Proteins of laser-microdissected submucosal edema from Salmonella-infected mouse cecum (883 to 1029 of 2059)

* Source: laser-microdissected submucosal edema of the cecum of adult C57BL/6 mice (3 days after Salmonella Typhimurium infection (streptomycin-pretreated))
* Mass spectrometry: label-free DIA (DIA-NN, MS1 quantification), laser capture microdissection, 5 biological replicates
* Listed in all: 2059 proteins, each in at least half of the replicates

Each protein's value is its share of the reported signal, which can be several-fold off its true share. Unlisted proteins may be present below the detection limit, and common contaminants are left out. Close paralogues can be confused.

{"gene name": "Anxa3", "description": "Annexin A3", "amount (ppm)": 97, "found in": "5/5"}
{"gene name": "Rars1", "description": "Arginine--tRNA ligase, cytoplasmic", "amount (ppm)": 97, "found in": "5/5"}
{"gene name": "Rab32", "description": "Ras-related protein Rab-32", "amount (ppm)": 97, "found in": "5/5"}
{"gene name": "Akap9", "description": "A-kinase anchor protein 9", "amount (ppm)": 97, "found in": "4/5"}
{"gene name": "Emc8", "description": "ER membrane protein complex subunit 8", "amount (ppm)": 96, "found in": "5/5"}
{"gene name": "Lama4", "description": "Laminin subunit alpha-4", "amount (ppm)": 96, "found in": "5/5"}
{"gene name": "Fmod", "description": "Fibromodulin", "amount (ppm)": 96, "found in": "4/5"}
{"gene name": "Psmc6", "description": "26S proteasome regulatory subunit 10B", "amount (ppm)": 96, "found in": "5/5"}
{"gene name": "Matr3", "description": "Matrin-3", "amount (ppm)": 95, "found in": "5/5"}
{"gene name": "Larp1", "description": "La-related protein 1", "amount (ppm)": 95, "found in": "5/5"}
{"gene name": "Cxcl10", "description": "C-X-C motif chemokine 10", "amount (ppm)": 94, "found in": "5/5"}
{"gene name": "Esyt2", "description": "Extended synaptotagmin-2", "amount (ppm)": 94, "found in": "5/5"}
{"gene name": "Psmd1", "description": "26S proteasome non-ATPase regulatory subunit 1", "amount (ppm)": 94, "found in": "5/5"}
{"gene name": "Cyb5r3", "description": "NADH-cytochrome b5 reductase 3", "amount (ppm)": 94, "found in": "5/5"}
{"gene name": "Sar1a", "description": "Small COPII coat GTPase SAR1A", "amount (ppm)": 93, "found in": "4/5"}
{"gene name": "Ilf3", "description": "Interleukin enhancer-binding factor 3", "amount (ppm)": 93, "found in": "5/5"}
{"gene name": "Igkv6-15", "description": "Immunoglobulin kappa variable 6-15", "amount (ppm)": 93, "found in": "5/5"}
{"gene name": "Ola1", "description": "Obg-like ATPase 1", "amount (ppm)": 93, "found in": "5/5"}
{"gene name": "Golga2", "description": "Golgin subfamily A member 2", "amount (ppm)": 93, "found in": "5/5"}
{"gene name": "Top1", "description": "DNA topoisomerase 1", "amount (ppm)": 93, "found in": "5/5"}
{"gene name": "Lsm8", "description": "U6 snRNA-associated Sm-like protein LSm8", "amount (ppm)": 93, "found in": "5/5"}
{"gene name": "Wipf1", "description": "WAS/WASL-interacting protein family member 1", "amount (ppm)": 92, "found in": "5/5"}
{"gene name": "Ndufb4", "description": "NADH dehydrogenase [ubiquinone] 1 beta subcomplex subunit 4", "amount (ppm)": 92, "found in": "5/5"}
{"gene name": "Kctd12", "description": "BTB/POZ domain-containing protein KCTD12", "amount (ppm)": 91, "found in": "5/5"}
{"gene name": "Eea1", "description": "Early endosome antigen 1", "amount (ppm)": 91, "found in": "5/5"}
{"gene name": "Sf3a1", "description": "Splicing factor 3A subunit 1", "amount (ppm)": 91, "found in": "5/5"}
{"gene name": "Cd38", "description": "ADP-ribosyl cyclase/cyclic ADP-ribose hydrolase 1", "amount (ppm)": 91, "found in": "5/5"}
{"gene name": "Aldh2", "description": "Aldehyde dehydrogenase, mitochondrial", "amount (ppm)": 91, "found in": "5/5"}
{"gene name": "Cdc5l", "description": "Cell division cycle 5-like protein", "amount (ppm)": 91, "found in": "5/5"}
{"gene name": "Atp6v0a1", "description": "V-type proton ATPase 116 kDa subunit a 1", "amount (ppm)": 91, "found in": "5/5"}
{"gene name": "Acot9", "description": "Acyl-coenzyme A thioesterase 9, mitochondrial", "amount (ppm)": 90, "found in": "5/5"}
{"gene name": "Epb41l2", "description": "Band 4.1-like protein 2", "amount (ppm)": 90, "found in": "5/5"}
{"gene name": "Erp29", "description": "Endoplasmic reticulum resident protein 29", "amount (ppm)": 90, "found in": "5/5"}
{"gene name": "Ripk3", "description": "Receptor-interacting serine/threonine-protein kinase 3", "amount (ppm)": 90, "found in": "4/5"}
{"gene name": "Flot2", "description": "Flotillin-2", "amount (ppm)": 89, "found in": "5/5"}
{"gene name": "Glg1", "description": "Golgi apparatus protein 1", "amount (ppm)": 89, "found in": "5/5"}
{"gene name": "Snx5", "description": "Sorting nexin-5", "amount (ppm)": 89, "found in": "5/5"}
{"gene name": "Eno1", "description": "Alpha-enolase", "amount (ppm)": 89, "found in": "5/5"}
{"gene name": "F830016B08Rik", "description": "Interferon-gamma-inducible GTPase Ifgga4 protein", "amount (ppm)": 89, "found in": "3/5"}
{"gene name": "Serbp1", "description": "SERPINE1 mRNA-binding protein 1", "amount (ppm)": 89, "found in": "5/5"}
{"gene name": "Cav1", "description": "Caveolin-1", "amount (ppm)": 89, "found in": "5/5"}
{"gene name": "Vamp3", "description": "Vesicle-associated membrane protein 3", "amount (ppm)": 88, "found in": "5/5"}
{"gene name": "Hp1bp3", "description": "Heterochromatin protein 1-binding protein 3", "amount (ppm)": 88, "found in": "5/5"}
{"gene name": "Nherf1", "description": "Na(+)/H(+) exchange regulatory cofactor NHE-RF1", "amount (ppm)": 88, "found in": "5/5"}
{"gene name": "Sh3glb1", "description": "Endophilin-B1", "amount (ppm)": 88, "found in": "5/5"}
{"gene name": "Caprin1", "description": "Caprin-1", "amount (ppm)": 88, "found in": "5/5"}
{"gene name": "Lman2", "description": "Vesicular integral-membrane protein VIP36", "amount (ppm)": 87, "found in": "5/5"}
{"gene name": "Xrn2", "description": "5'-3' exoribonuclease 2", "amount (ppm)": 87, "found in": "5/5"}
{"gene name": "Pcyt1a", "description": "Choline-phosphate cytidylyltransferase A", "amount (ppm)": 87, "found in": "5/5"}
{"gene name": "Eif5a", "description": "Eukaryotic translation initiation factor 5A-1", "amount (ppm)": 87, "found in": "5/5"}
{"gene name": "FAM120A", "description": "Constitutive coactivator of PPAR-gamma-like protein 1", "amount (ppm)": 87, "found in": "5/5"}
{"gene name": "Pla2g4a", "description": "Cytosolic phospholipase A2", "amount (ppm)": 87, "found in": "5/5"}
{"gene name": "Dek", "description": "Protein DEK", "amount (ppm)": 87, "found in": "5/5"}
{"gene name": "Efl1", "description": "Elongation factor-like GTPase 1", "amount (ppm)": 87, "found in": "4/5"}
{"gene name": "Cat", "description": "Catalase", "amount (ppm)": 86, "found in": "5/5"}
{"gene name": "Uqcrq", "description": "Cytochrome b-c1 complex subunit 8", "amount (ppm)": 86, "found in": "5/5"}
{"gene name": "Mia3", "description": "Transport and Golgi organization protein 1 homolog", "amount (ppm)": 86, "found in": "5/5"}
{"gene name": "Ppp1r12c", "description": "Protein phosphatase 1 regulatory subunit 12C", "amount (ppm)": 86, "found in": "3/5"}
{"gene name": "Srp14", "description": "Signal recognition particle 14 kDa protein", "amount (ppm)": 86, "found in": "5/5"}
{"gene name": "Ctnnb1", "description": "Catenin beta-1", "amount (ppm)": 86, "found in": "5/5"}
{"gene name": "Coa3", "description": "Cytochrome c oxidase assembly factor 3 homolog, mitochondrial", "amount (ppm)": 86, "found in": "5/5"}
{"gene name": "Plin3", "description": "Perilipin-3", "amount (ppm)": 86, "found in": "5/5"}
{"gene name": "Alpl", "description": "Alkaline phosphatase, tissue-nonspecific isozyme", "amount (ppm)": 85, "found in": "5/5"}
{"gene name": "Ptgis", "description": "Prostacyclin synthase", "amount (ppm)": 85, "found in": "5/5"}
{"gene name": "Snx3", "description": "Sorting nexin-3", "amount (ppm)": 85, "found in": "5/5"}
{"gene name": "Atp6v1b2", "description": "V-type proton ATPase subunit B, brain isoform", "amount (ppm)": 85, "found in": "5/5"}
{"gene name": "Psat1", "description": "Phosphoserine aminotransferase", "amount (ppm)": 85, "found in": "4/5"}
{"gene name": "Acaa1a", "description": "3-ketoacyl-CoA thiolase A, peroxisomal", "amount (ppm)": 84, "found in": "5/5"}
{"gene name": "Arpc2", "description": "Actin-related protein 2/3 complex subunit 2", "amount (ppm)": 84, "found in": "5/5"}
{"gene name": "Supt16h", "description": "FACT complex subunit SPT16", "amount (ppm)": 84, "found in": "5/5"}
{"gene name": "Tcirg1", "description": "V-type proton ATPase subunit a", "amount (ppm)": 84, "found in": "5/5"}
{"gene name": "Mcm2", "description": "DNA replication licensing factor MCM2", "amount (ppm)": 84, "found in": "5/5"}
{"gene name": "Add1", "description": "Alpha-adducin", "amount (ppm)": 84, "found in": "5/5"}
{"gene name": "H2bc21", "description": "Histone H2B type 2-E", "amount (ppm)": 84, "found in": "5/5"}
{"gene name": "Pdha1", "description": "Pyruvate dehydrogenase E1 component subunit alpha, somatic form, mitochondrial", "amount (ppm)": 83, "found in": "5/5"}
{"gene name": "Arhgdia", "description": "Rho GDP-dissociation inhibitor 1", "amount (ppm)": 83, "found in": "5/5"}
{"gene name": "Emd", "description": "Emerin", "amount (ppm)": 83, "found in": "5/5"}
{"gene name": "Serpinc1", "description": "Antithrombin-III", "amount (ppm)": 83, "found in": "5/5"}
{"gene name": "Psmd7", "description": "26S proteasome non-ATPase regulatory subunit 7", "amount (ppm)": 82, "found in": "5/5"}
{"gene name": "Actr1a", "description": "Alpha-centractin", "amount (ppm)": 82, "found in": "5/5"}
{"gene name": "Serpinf1", "description": "Pigment epithelium-derived factor", "amount (ppm)": 82, "found in": "5/5"}
{"gene name": "Manf", "description": "Mesencephalic astrocyte-derived neurotrophic factor", "amount (ppm)": 82, "found in": "5/5"}
{"gene name": "Cyc1", "description": "Cytochrome c1, heme protein, mitochondrial", "amount (ppm)": 82, "found in": "5/5"}
{"gene name": "Lmod1", "description": "Leiomodin-1", "amount (ppm)": 82, "found in": "3/5"}
{"gene name": "Atp5pf", "description": "ATP synthase peripheral stalk subunit F6, mitochondrial", "amount (ppm)": 82, "found in": "4/5"}
{"gene name": "Psmc3", "description": "26S proteasome regulatory subunit 6A", "amount (ppm)": 82, "found in": "5/5"}
{"gene name": "Ddx39b", "description": "Spliceosome RNA helicase Ddx39b", "amount (ppm)": 82, "found in": "5/5"}
{"gene name": "Pnp", "description": "Purine nucleoside phosphorylase", "amount (ppm)": 81, "found in": "5/5"}
{"gene name": "Fubp3", "description": "Far upstream element (FUSE)-binding protein 3", "amount (ppm)": 81, "found in": "5/5"}
{"gene name": "Psmd12", "description": "26S proteasome non-ATPase regulatory subunit 12", "amount (ppm)": 81, "found in": "4/5"}
{"gene name": "Fcgr2", "description": "Low affinity immunoglobulin gamma Fc region receptor II", "amount (ppm)": 81, "found in": "5/5"}
{"gene name": "Pabpc4", "description": "Polyadenylate-binding protein", "amount (ppm)": 81, "found in": "5/5"}
{"gene name": "Hnrnph1", "description": "Heterogeneous nuclear ribonucleoprotein H", "amount (ppm)": 81, "found in": "5/5"}
{"gene name": "Sec23ip", "description": "SEC23-interacting protein", "amount (ppm)": 81, "found in": "5/5"}
{"gene name": "Rpl18a", "description": "Large ribosomal subunit protein eL20", "amount (ppm)": 81, "found in": "5/5"}
{"gene name": "Fabp5", "description": "Fatty acid-binding protein 5", "amount (ppm)": 81, "found in": "4/5"}
{"gene name": "Rhoa", "description": "Transforming protein RhoA", "amount (ppm)": 80, "found in": "5/5"}
{"gene name": "Tlr3", "description": "Toll-like receptor 3", "amount (ppm)": 80, "found in": "5/5"}
{"gene name": "Tmed7", "description": "Transmembrane p24-trafficking protein 7", "amount (ppm)": 80, "found in": "5/5"}
{"gene name": "Flot1", "description": "Flotillin-1", "amount (ppm)": 80, "found in": "5/5"}
{"gene name": "Dhrs7", "description": "Dehydrogenase/reductase SDR family member 7", "amount (ppm)": 80, "found in": "4/5"}
{"gene name": "Emc2", "description": "ER membrane protein complex subunit 2", "amount (ppm)": 80, "found in": "5/5"}
{"gene name": "Eif3d", "description": "Eukaryotic translation initiation factor 3 subunit D", "amount (ppm)": 80, "found in": "5/5"}
{"gene name": "Gnaq", "description": "Guanine nucleotide-binding protein G(q) subunit alpha", "amount (ppm)": 80, "found in": "5/5"}
{"gene name": "Apcs", "description": "Serum amyloid P-component", "amount (ppm)": 79, "found in": "5/5"}
{"gene name": "Cand1", "description": "Cullin-associated NEDD8-dissociated protein 1", "amount (ppm)": 79, "found in": "4/5"}
{"gene name": "Atp13a1", "description": "Endoplasmic reticulum transmembrane helix translocase", "amount (ppm)": 79, "found in": "5/5"}
{"gene name": "Thbs1", "description": "Thrombospondin-1", "amount (ppm)": 79, "found in": "5/5"}
{"gene name": "Sun2", "description": "SUN domain-containing protein 2", "amount (ppm)": 79, "found in": "5/5"}
{"gene name": "Mapk1", "description": "Mitogen-activated protein kinase 1", "amount (ppm)": 79, "found in": "5/5"}
{"gene name": "Coro1b", "description": "Coronin-1B", "amount (ppm)": 78, "found in": "5/5"}
{"gene name": "Nsun2", "description": "RNA cytosine C(5)-methyltransferase NSUN2", "amount (ppm)": 78, "found in": "3/5"}
{"gene name": "Igkv1-117", "description": "Immunoglobulin kappa variable 1-117", "amount (ppm)": 78, "found in": "5/5"}
{"gene name": "Stx4", "description": "Syntaxin-4", "amount (ppm)": 78, "found in": "5/5"}
{"gene name": "Ndufb5", "description": "NADH dehydrogenase [ubiquinone] 1 beta subcomplex subunit 5, mitochondrial", "amount (ppm)": 78, "found in": "5/5"}
{"gene name": "Acadm", "description": "Medium-chain specific acyl-CoA dehydrogenase, mitochondrial", "amount (ppm)": 78, "found in": "5/5"}
{"gene name": "Ppp1ca", "description": "Serine/threonine-protein phosphatase PP1-alpha catalytic subunit", "amount (ppm)": 78, "found in": "5/5"}
{"gene name": "Sfn", "description": "14-3-3 protein sigma", "amount (ppm)": 77, "found in": "3/5"}
{"gene name": "Golgb1", "description": "Golgi autoantigen, golgin subfamily b, macrogolgin 1", "amount (ppm)": 77, "found in": "5/5"}
{"gene name": "Myo5a", "description": "Unconventional myosin-Va", "amount (ppm)": 77, "found in": "5/5"}
{"gene name": "Spcs2", "description": "Signal peptidase complex subunit 2", "amount (ppm)": 77, "found in": "4/5"}
{"gene name": "Uso1", "description": "General vesicular transport factor p115", "amount (ppm)": 77, "found in": "5/5"}
{"gene name": "Cdc42", "description": "Cell division control protein 42 homolog", "amount (ppm)": 77, "found in": "5/5"}
{"gene name": "Smarca4", "description": "SWI/SNF-related matrix-associated actin-dependent regulator of chromatin subfamily A member 4", "amount (ppm)": 77, "found in": "5/5"}
{"gene name": "Sorbs2", "description": "Sorbin and SH3 domain-containing protein 2", "amount (ppm)": 77, "found in": "4/5"}
{"gene name": "Tmed4", "description": "Transmembrane emp24 domain-containing protein 4", "amount (ppm)": 76, "found in": "5/5"}
{"gene name": "Cmpk1", "description": "UMP-CMP kinase", "amount (ppm)": 76, "found in": "5/5"}
{"gene name": "Tap2", "description": "Antigen peptide transporter 2", "amount (ppm)": 76, "found in": "5/5"}
{"gene name": "Dmbt1", "description": "Scavenger receptor cysteine-rich domain-containing protein DMBT1", "amount (ppm)": 76, "found in": "3/5"}
{"gene name": "Dync1li1", "description": "Cytoplasmic dynein 1 light intermediate chain 1", "amount (ppm)": 76, "found in": "5/5"}
{"gene name": "C8g", "description": "Complement component C8 gamma chain", "amount (ppm)": 76, "found in": "5/5"}
{"gene name": "Fh", "description": "Fumarate hydratase, mitochondrial", "amount (ppm)": 76, "found in": "5/5"}
{"gene name": "Smchd1", "description": "Structural maintenance of chromosomes flexible hinge domain-containing protein 1", "amount (ppm)": 76, "found in": "5/5"}
{"gene name": "Vcam1", "description": "Vascular cell adhesion protein 1", "amount (ppm)": 76, "found in": "5/5"}
{"gene name": "Ndufs7", "description": "NADH dehydrogenase [ubiquinone] iron-sulfur protein 7, mitochondrial", "amount (ppm)": 76, "found in": "5/5"}
{"gene name": "Cpne3", "description": "Copine-3", "amount (ppm)": 76, "found in": "5/5"}
{"gene name": "Gpx2", "description": "Glutathione peroxidase 2", "amount (ppm)": 75, "found in": "5/5"}
{"gene name": "Smc3", "description": "Structural maintenance of chromosomes protein 3", "amount (ppm)": 75, "found in": "5/5"}
{"gene name": "Parp14", "description": "Protein mono-ADP-ribosyltransferase PARP14", "amount (ppm)": 75, "found in": "4/5"}
{"gene name": "Clca4b", "description": "Chloride channel accessory 4B", "amount (ppm)": 75, "found in": "4/5"}
{"gene name": "Tnks1bp1", "description": "182 kDa tankyrase-1-binding protein", "amount (ppm)": 75, "found in": "4/5"}
{"gene name": "Parp3", "description": "Protein mono-ADP-ribosyltransferase PARP3", "amount (ppm)": 75, "found in": "5/5"}
{"gene name": "Gna13", "description": "Guanine nucleotide-binding protein subunit alpha-13", "amount (ppm)": 75, "found in": "4/5"}
{"gene name": "Rab13", "description": "Ras-related protein Rab-13", "amount (ppm)": 75, "found in": "4/5"}
{"gene name": "Akap12", "description": "A-kinase anchor protein 12", "amount (ppm)": 75, "found in": "5/5"}
{"gene name": "Tmx2", "description": "Thioredoxin-related transmembrane protein 2", "amount (ppm)": 74, "found in": "5/5"}
{"gene name": "Hal", "description": "Histidine ammonia-lyase", "amount (ppm)": 74, "found in": "5/5"}